# Irf6 (Interferon regulatory factor 6), Mus musculus [P97431]

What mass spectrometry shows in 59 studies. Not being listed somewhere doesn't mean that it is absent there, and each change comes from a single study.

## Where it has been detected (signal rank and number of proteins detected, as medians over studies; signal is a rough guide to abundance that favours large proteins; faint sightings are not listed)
* intestinal smooth muscle: no. 640 of 960 (1 study)
* colon: no. 2200 of 7500 (3 studies, 2000 to 3700)
* paw skin: no. 2100 of 6900 (2 studies, 2000 to 2200)
* jejunum: no. 2400 of 7600 (2 studies, 2100 to 2700)
* Paneth cells (Mus musculus with Salmonella enterica): no. 2100 of 4600 (1 study)
* colon epithelial cells: no. 2700 of 7300 (2 studies, 2600 to 2800)
* ileum: no. 2500 of 6100 (1 study)
* Paneth cells: no. 2200 of 4600 (1 study)
* pancreas: no. 2900 of 7400 (2 studies, 2800 to 3000)
* intestine: no. 3000 of 7800 (2 studies)
* small intestine: no. 2700 of 6000 (2 studies, 2300 to 3200)
* distal colon: no. 2700 of 6000 (1 study)
* proximal colon: no. 2800 of 5900 (1 study)
* intestinal epithelial cells: no. 3100 of 7300 (1 study)
* colon (Mus musculus with Citrobacter rodentium): no. 2700 of 4700 (1 study)
* small intestine epithelium: no. 2800 of 4900 (1 study)
* Hepa 1-6 cells: no. 2800 of 4500 (1 study)
* colon epithelium (Mus musculus with Citrobacter rodentium): no. 3300 of 6300 (1 study)
* pancreatic cancer organoids: no. 3200 of 5100 (1 study)
* intestinal organoids: no. 3000 of 4600 (3 studies, 1900 to 3400)
* Th17 cells: no. 3500 of 6000 (1 study)
* kidney tubules: no. 3500 of 5600 (1 study)
* stomach: no. 4300 of 8000 (2 studies, 4300 to 4400)
* liver: no. 4200 of 7100 (16 studies, middle half 3300 to 4500)
* large intestine: no. 4500 of 7300 (1 study)
* lymph node T cells: no. 4700 of 7000 (1 study)
* kidney: no. 5100 of 7900 (5 studies, 3800 to 5400)
* anterior presomitic mesoderm: no. 5200 of 7800 (1 study)
* brain: no. 6200 of 11000 (1 study)
* lung: no. 6300 of 9700 (1 study)

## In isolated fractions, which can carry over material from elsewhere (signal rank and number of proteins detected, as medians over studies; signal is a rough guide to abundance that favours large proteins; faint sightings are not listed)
* dental epithelium, cytoplasm: no. 96 of 790 (1 study)
* primary hepatocytes, culture medium: no. 240 of 2900 (1 study)

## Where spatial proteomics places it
* cytoplasm: liver

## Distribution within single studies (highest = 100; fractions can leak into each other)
* liver 100, kidney 35, brain 26
* paw skin 100, dorsal root ganglion 3

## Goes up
* D-alpha-hydroxybutyrate vs control, in activated CD8+ T cells isolated from spleen and lymph nodes of mice: 3x (n=3)
* wild-type C. rodentium-attached cells (6 dpi) vs uninfected, in EpCAM+ colonic epithelial cells sorted from distal colon of C57BL/6 mice: 1.6x (n=3)
* C. rodentium-attached vs non-attached cells, wild-type infection at 6 dpi, in EpCAM+ colonic epithelial cells sorted from distal colon of C57BL/6 mice: 2.2x (n=3)
* differentiated enterocyte-like state (Wnt inhibition with IWP-2) vs crypt-like state (Wnt stimulation with CHIR99021), in mini-gut organoids grown from mouse Lgr5+ intestinal stem cells in Matrigel: 2x (n=3)
* differentiated (Wnt inhibition, IWP-2) vs crypt-like (Wnt stimulation, CHIR99021), in mini-gut organoids grown in Matrigel from mouse Lgr5+ intestinal stem cells: 1.9x (n=3)
* ischemia-reperfusion injury vs sham, both on methionine-deprived diet, in kidney of male mice: 1.6x (n=3)
* corneal abrasion (18 h) vs basal, in Pax6+/+ mice, in tears of adult female mice: 5.7x (n=5)
* corneal abrasion (18 h) vs basal, in Pax6+/+ mice, in tears of adult male mice: 2.6x (n=5)

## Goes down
* CYLD-deficient vs wild-type, day 3 of reprogramming, in mouse embryonic fibroblasts and early iPSC colonies during reprogramming with Yamanaka factors: quantified only in WT day 3 (n=3)
* CYLD-deficient vs wild-type, day 4 of reprogramming, in mouse embryonic fibroblasts and early iPSC colonies during reprogramming with Yamanaka factors: quantified only in WT day 4 (n=3)
* 6-AN/Cys@ZIF-8 (24 h) vs untreated, in mouse Hepa1-6 hepatoma cells: 1.7x (n=4)
* wild-type Citrobacter rodentium infection vs uninfected, in intestinal epithelial cells isolated from the colon of mice: 1.4x (n=2)
* Foxn1 overexpression vs GFP control, both in normoxia, in cultured mouse keratinocytes co-cultured with dermal fibroblasts: 1.7x
* Foxn1 overexpression vs GFP control, both in hypoxia, in cultured mouse keratinocytes co-cultured with dermal fibroblasts: 1.8x
* 4 weeks vs 1 week of age, in kidney of C57BL/6J mice: 1.9x (n=10)
* high-fat diet vs normal chow diet, in liver of mice: 2.6x (n=8)

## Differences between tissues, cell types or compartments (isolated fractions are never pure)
* kidney vs brain, in Mus musculus: 1.3x higher (n=2)
* kidney vs liver, ZT10, in Mus musculus nuclear extract: 1.6x lower (n=3)
* liver vs brain, in Mus musculus: 3.8x higher (n=2)
* lung vs liver, ZT10, in Mus musculus nuclear extract: 3.9x lower (n=3)

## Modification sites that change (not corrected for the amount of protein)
* S418 phosphorylation (P97431): norepinephrine (30 min) vs untreated, in isolated pancreatic islets of mice: 1.3x higher (n=3)